**DPYS – Amidohydro-rel domain-containing protein in Gallus gallus**

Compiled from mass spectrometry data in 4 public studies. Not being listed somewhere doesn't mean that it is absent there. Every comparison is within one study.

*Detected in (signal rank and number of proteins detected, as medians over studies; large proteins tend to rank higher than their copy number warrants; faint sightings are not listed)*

* liver  rank 260 of 3300 (2 studies, 250 to 260)
* midbrain  rank 3500 of 5800 (1 study)

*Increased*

* chondrogenic micromass cultures from chicken embryonic limb bud chondroprogenitor cells | day 15 vs day 1 of chondrogenic culture | quantified only in Day 15 (n=3)
* chondrogenic micromass cultures from chicken embryonic limb bud chondroprogenitor cells | day 6 vs day 1 of chondrogenic culture | quantified only in Day 6 (n=3)